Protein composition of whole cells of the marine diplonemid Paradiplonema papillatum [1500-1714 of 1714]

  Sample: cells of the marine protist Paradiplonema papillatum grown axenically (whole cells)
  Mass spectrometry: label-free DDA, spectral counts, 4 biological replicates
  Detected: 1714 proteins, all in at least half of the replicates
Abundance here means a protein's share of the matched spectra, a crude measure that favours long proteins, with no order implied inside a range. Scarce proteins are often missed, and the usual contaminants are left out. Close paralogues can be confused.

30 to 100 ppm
DIPPA_00126.mRNA.1 (Alpha,alpha-trehalose-phosphate synthase); DIPPA_00337.mRNA.1 (Kinesin-like protein FLA10); DIPPA_00785.mRNA.1 (threonine 3-dehydrogenase); DIPPA_00910.mRNA.1; DIPPA_00963.mRNA.1 ((+)-neomenthol dehydrogenase); DIPPA_01030.mRNA.1 (Aldose reductase C); DIPPA_01400.mRNA.1; DIPPA_01534.mRNA.1 (Ribokinase); DIPPA_02943.mRNA.1 (DNA-directed RNA polymerase II subunit 2).
DIPPA_03101.mRNA.1 (Probable small nuclear ribonucleoprotein G); DIPPA_03224.mRNA.1; DIPPA_03651.mRNA.1 (hypothetical protein); DIPPA_03742.mRNA.1 (Dynein heavy chain cytoplasmic); DIPPA_04479.mRNA.1 (Protein unc-119); DIPPA_04907.mRNA.1 (ABC transporter E family member 2); DIPPA_05054.mRNA.1 (GTP-binding nuclear protein spi1); DIPPA_05209.mRNA.1 (calmodulin-like protein containing EF hand domain); DIPPA_05412.mRNA.1 (Leukotriene A-4 hydrolase homolog).
DIPPA_05503.mRNA.1 (Mannose-6-phosphate isomerase); DIPPA_05665.mRNA.1 (Peptidyl-prolyl cis-trans isomerase CYP40); DIPPA_05837.mRNA.1 (hypothetical protein TM35_000312300); DIPPA_05873.mRNA.1; DIPPA_05919.mRNA.1 (Phenylalanine--tRNA ligase beta subunit); DIPPA_06082.mRNA.1; DIPPA_06083.mRNA.1 (RNA-binding protein cabeza); DIPPA_06103.mRNA.1 (Thioredoxin-like protein 1); DIPPA_06256.mRNA.1 (UDP-glucose 4-epimerase).
DIPPA_06629.mRNA.1 (Peptidyl-prolyl cis-trans isomerase CYP19-1); DIPPA_07861.mRNA.1 (Serine/threonine-protein phosphatase 2B catalytic subunit); DIPPA_08189.mRNA.1; DIPPA_08215.mRNA.1 (Probable small nuclear ribonucleoprotein E); DIPPA_08245.mRNA.1 (FACT complex subunit Ssrp1); DIPPA_08482.mRNA.1 (Probable cysteine--tRNA ligase); DIPPA_08510.mRNA.1 (Aspartate aminotransferase); DIPPA_09167.mRNA.1 (Bax inhibitor 1); DIPPA_09178.mRNA.1 (Folic acid synthesis protein FOL1).
DIPPA_09874.mRNA.1 (25S rRNA (cytosine-C(5))-methyltransferase nop2); DIPPA_09999.mRNA.1 (Protein translation factor SUI1 homolog); DIPPA_10010.mRNA.1 (Coiled-coil domain-containing protein 124 homolog); DIPPA_10453.mRNA.1 (Kynurenine--oxoglutarate transaminase); DIPPA_10574.mRNA.1 (Ubiquitin-conjugating enzyme E2 25); DIPPA_10860.mRNA.1 (Trans-2-enoyl-CoA reductase mitochondrial); DIPPA_11387.mRNA.1 (hypothetical protein DQ04_10551020); DIPPA_11651.mRNA.1 (hypothetical protein); DIPPA_11662.mRNA.1 (Coatomer subunit gamma-2).
DIPPA_11852.mRNA.1 (Cysteine and histidine-rich domain-containing protein); DIPPA_12059.mRNA.1 (Glutamine synthetase); DIPPA_12102.mRNA.1 (Acyl-CoA dehydrogenase); DIPPA_12251.mRNA.1; DIPPA_12472.mRNA.1 (Serine/threonine-protein phosphatase 4 catalytic subunit); DIPPA_12490.mRNA.1; DIPPA_12569.mRNA.1 (Thioredoxin-2 mitochondrial); DIPPA_12702.mRNA.1 (Alpha-xylosidase); DIPPA_12745.mRNA.1 (3-isopropylmalate dehydratase).
DIPPA_13212.mRNA.1 (Elongation factor Ts); DIPPA_14327.mRNA.1 ((3S)-malyl-CoA thioesterase); DIPPA_14589.mRNA.1 (hypothetical protein); DIPPA_14638.mRNA.1 (hypothetical protein); DIPPA_14981.mRNA.1 (hypothetical protein); DIPPA_15181.mRNA.1; DIPPA_15187.mRNA.1 (Cathepsin D); DIPPA_15808.mRNA.1 (DNA-binding protein YN1551_1057); DIPPA_15874.mRNA.1 (ATP-dependent RNA helicase FAL1).
DIPPA_15988.mRNA.1 (La-related protein CG11505); DIPPA_16519.mRNA.1 (Kinesin heavy chain); DIPPA_16604.mRNA.1 (hypothetical protein DQ04_00081290); DIPPA_16631.mRNA.1 (hypothetical protein); DIPPA_17047.mRNA.1 (hypothetical protein TM35_000312300); DIPPA_17096.mRNA.1 (hypothetical protein); DIPPA_18745.mRNA.1 (Galactokinase); DIPPA_18763.mRNA.1 (hypothetical protein DQ04_02081100); DIPPA_18909.mRNA.1 (DnaJ protein homolog 2).
DIPPA_19331.mRNA.1; DIPPA_19391.mRNA.1 (General negative regulator of transcription subunit 1); DIPPA_19464.mRNA.1 (hypothetical protein conserved); DIPPA_19512.mRNA.1; DIPPA_21224.mRNA.1 (Peroxisomal hydratase-dehydrogenase-epimerase); DIPPA_21537.mRNA.1; DIPPA_21588.mRNA.1 (hypothetical protein); DIPPA_21639.mRNA.1 (hypothetical protein); DIPPA_21682.mRNA.1 (Transmembrane emp24 domain-containing protein bai).
DIPPA_22316.mRNA.1 (Putative monooxygenase Rv1533); DIPPA_22461.mRNA.1 (Probable serine/threonine-protein kinase PkwA); DIPPA_22574.mRNA.1 (Calmodulin); DIPPA_22750.mRNA.1 (hypothetical protein); DIPPA_23034.mRNA.1 (hypothetical protein); DIPPA_23246.mRNA.1 (Probable ubiquitin-conjugating enzyme E2 R521); DIPPA_23956.mRNA.1 (Putative tyrosine phosphatase 067L); DIPPA_24071.mRNA.1 (LYR motif-containing protein 4); DIPPA_24141.mRNA.1 (Probable prefoldin subunit 4).
DIPPA_25544.mRNA.1 (Serine/threonine-protein phosphatase 4 catalytic subunit); DIPPA_25868.mRNA.1 (13 kDa deflagellation-inducible protein); DIPPA_26729.mRNA.1; DIPPA_26918.mRNA.1 (Signal recognition particle 9 kDa protein); DIPPA_26950.mRNA.1; DIPPA_27061.mRNA.1 (Phosphate-binding protein PstS); DIPPA_27953.mRNA.1 (hypothetical protein); DIPPA_28688.mRNA.1; DIPPA_29421.mRNA.1 (Probable beta-glucosidase L).
DIPPA_29852.mRNA.1 (Cilia- and flagella-associated protein 52); DIPPA_30601.mRNA.1 (Transmembrane 9 superfamily member 3); DIPPA_32059.mRNA.1 (Protein mago nashi homolog); DIPPA_32341.mRNA.1 (Delta-latroinsectotoxin-Lt1a); DIPPA_32790.mRNA.1 (hypothetical protein conserved); DIPPA_33226.mRNA.1 (3-isopropylmalate dehydrogenase); DIPPA_33249.mRNA.1 (Glyoxylate/succinic semialdehyde reductase 1); DIPPA_33891.mRNA.1 (calmodulin-like protein containing EF hand domain); DIPPA_34500.mRNA.1 (Ubiquitin carboxyl-terminal hydrolase 14).
DIPPA_35145.mRNA.1 (TIP41-like protein); DIPPA_35322.mRNA.1 (hypothetical protein); DIPPA_35345.mRNA.1 (flagellar protein essential for flagellar pocket biogenesis); DIPPA_35493.mRNA.1 (60S ribosomal protein L28); DIPPA_35579.mRNA.1 (Peptidyl-prolyl cis-trans isomerase); DIPPA_35604.mRNA.1 (Heat shock 70 kDa protein mitochondrial); DIPPA_51768.mRNA.1 (Uncharacterized protein); DIPPA_55116.mRNA.1 (Acyl-CoA dehydrogenase family member 9, mitochondrial-like); DIPPA_56690.mRNA.1 (hypothetical protein).
DIPPA_70187.mRNA.1 (hypothetical protein); DIPPA_70188.mRNA.1 (hypothetical protein); TR109880__c0_g2_i1__m.24932 (#MITO 2 Predotar,HMMTOP #PFAM PF06682.7 DUF1183 Protein of unknown function (DUF1183) #BLASTP_UNIREF90 5e-38 7 transmembrane protein 66); TR117111__c1_g1_i1__m.27181 (#MITO 1 HMMTOP #PFAM PF00667.15 FAD_binding_1 FAD binding domain); TR41761__c0_g1_i1__m.5175 (#MITO 0 #PFAM 4 x PF01607.19 CBM_14 Chitin binding Peritrophin-A domain #BLASTP_UNIREF90 -); TR84943__c4_g1_i1__m.17116 (#MITO 3 Cello,Mitoprot,HMMTOP #PFAM - #BLASTP_UNIREF90 -).

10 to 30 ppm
DIPPA_00111.mRNA.1 (Probable inactive purple acid phosphatase 1); DIPPA_00735.mRNA.1 (ADP-ribosylation factor-like protein 8); DIPPA_01797.mRNA.1 (hypothetical protein EMIHUDRAFT_444808); DIPPA_02086.mRNA.1; DIPPA_02471.mRNA.1 (Coatomer subunit beta-1); DIPPA_03308.mRNA.1; DIPPA_04109.mRNA.1; DIPPA_04631.mRNA.1; DIPPA_05461.mRNA.1.
DIPPA_05985.mRNA.1 (Ribulose-phosphate 3-epimerase cytoplasmic isoform); DIPPA_06136.mRNA.1 (hypothetical protein DQ04_07291000); DIPPA_06547.mRNA.1; DIPPA_07044.mRNA.1; DIPPA_07091.mRNA.1 (Protein transport protein Sec24-like CEF); DIPPA_07593.mRNA.1; DIPPA_07830.mRNA.1 (Probable 6-phosphogluconolactonase); DIPPA_07958.mRNA.1 (Dihydropyrimidinase); DIPPA_08463.mRNA.1 (Glutamate--cysteine ligase).
DIPPA_08748.mRNA.1 (Endo-1 4-beta-xylanase B); DIPPA_09129.mRNA.1 (26S proteasome non-ATPase regulatory subunit 14 homolog); DIPPA_09489.mRNA.1 (hypothetical protein); DIPPA_09583.mRNA.1 (Putative cytochrome P450 CYP13A10); DIPPA_09828.mRNA.1; DIPPA_09865.mRNA.1 (RAC family serine/threonine-protein kinase homolog); DIPPA_09936.mRNA.1 (Protein ELC); DIPPA_10012.mRNA.1 (Probable nucleoredoxin 1); DIPPA_10385.mRNA.1.
DIPPA_10413.mRNA.1; DIPPA_10501.mRNA.1 (Hypoxanthine/guanine phosphoribosyltransferase); DIPPA_10607.mRNA.1; DIPPA_11501.mRNA.1 (Serine/threonine-protein phosphatase 4 catalytic subunit); DIPPA_12129.mRNA.1 (glycoside hydrolase family 31 protein); DIPPA_12810.mRNA.1; DIPPA_13484.mRNA.1 (Leucine aminopeptidase A); DIPPA_13653.mRNA.1 (hypothetical protein); DIPPA_13847.mRNA.1 (hypothetical protein Tco025E_06848).
DIPPA_14116.mRNA.1 (Thiopurine S-methyltransferase); DIPPA_14331.mRNA.1 (hypothetical protein); DIPPA_14338.mRNA.1 (Probable methyltransferase At1g27930); DIPPA_14508.mRNA.1 (Selenoprotein M); DIPPA_14886.mRNA.1 (2-oxoisovalerate dehydrogenase subunit alpha mitochondrial); DIPPA_15092.mRNA.1 (hypothetical protein); DIPPA_16189.mRNA.1 (5-aminolevulinate synthase); DIPPA_16257.mRNA.1 (Uncharacterized protein CG16817); DIPPA_16464.mRNA.1 (Fatty acid synthase subunit beta (FAS I)).
DIPPA_16516.mRNA.1 (FK506-binding protein 2); DIPPA_16912.mRNA.1; DIPPA_16976.mRNA.1 (Glyoxalase ElbB); DIPPA_18510.mRNA.1 (Sorting nexin 2A); DIPPA_18612.mRNA.1 (L-galactono-1 4-lactone dehydrogenase mitochondrial); DIPPA_18661.mRNA.1 (Pumilio homolog 3); DIPPA_18760.mRNA.1 (hypothetical protein); DIPPA_19249.mRNA.1 (Putative NADP-dependent oxidoreductase YfmJ); DIPPA_19393.mRNA.1 (Serine/threonine-protein phosphatase 5).
DIPPA_20038.mRNA.1 (Histone-lysine N-methyltransferase ATXR2); DIPPA_20250.mRNA.1 (hypothetical protein); DIPPA_20496.mRNA.1 (Caffeoylshikimate esterase); DIPPA_21461.mRNA.1 (conserved hypothetical protein); DIPPA_21673.mRNA.1 (hypothetical protein AMSG_11957); DIPPA_21779.mRNA.1 (Serine/threonine-protein phosphatase PP1-alpha); DIPPA_22766.mRNA.1 (eukaryotic translation initiation factor 3 subunit 10 putative); DIPPA_22834.mRNA.1 (Purple acid phosphatase 18); DIPPA_23063.mRNA.1 (ATP-dependent RNA helicase DED1).
DIPPA_23530.mRNA.1 (putative GTPase activating protein); DIPPA_23755.mRNA.1 (Putative nucleosome assembly protein C364.06); DIPPA_23906.mRNA.1 (Bifunctional nitrilase/nitrile hydratase NIT4A); DIPPA_24422.mRNA.1 (conserved hypothetical protein); DIPPA_25577.mRNA.1 (hypothetical protein); DIPPA_26236.mRNA.1 (Threonine synthase); DIPPA_28668.mRNA.1 (Aminopeptidase); DIPPA_28736.mRNA.1 (hypothetical protein); DIPPA_29043.mRNA.1 (hypothetical protein).
DIPPA_29053.mRNA.1 (Calpain-type cysteine protease ADL1); DIPPA_29120.mRNA.1 (hypothetical protein); DIPPA_29497.mRNA.1 (Cysteine dioxygenase); DIPPA_29826.mRNA.1 (Glutaredoxin-C2); DIPPA_30802.mRNA.1; DIPPA_31514.mRNA.1 (hypothetical protein); DIPPA_31567.mRNA.1 (3-hydroxyisobutyryl-CoA hydrolase mitochondrial); DIPPA_32253.mRNA.1 (hypothetical protein); DIPPA_32808.mRNA.1 (Dehydrogenase/reductase SDR family protein 7-like).
DIPPA_33543.mRNA.1 (hypothetical protein); DIPPA_33968.mRNA.1 (Actin-related protein 2); DIPPA_34567.mRNA.1 (hypothetical protein); DIPPA_34920.mRNA.1 (hypothetical protein); DIPPA_35189.mRNA.1 (Proliferating cell nuclear antigen); DIPPA_64838.mRNA.1 (Uncharacterized protein); DIPPA_65864.mRNA.1 (Predicted protein); DIPPA_70154.mRNA.1 (hypothetical protein); TR121044__c0_g1_i1__m.28475 (#MITO 3 Cello,TargetP,Mitoprot #PFAM PF10436.4 BCDHK_Adom3 Mitochondrial branched-chain alpha-ketoacid dehydrogenase kinase).
TR131571__c0_g2_i1__m.31906 (#MITO 1 HMMTOP #PFAM PF00622.23 SPRY SPRY domain #BLASTP_UNIREF90 -); TR15680__c1_g1_i1__m.1542 (#MITO 1 Predotar #PFAM PF03747.9 ADP_ribosyl_GH ADP-ribosylglycohydrolase #BLASTP_UNIREF90 2e-32 Putative uncharacterized protein).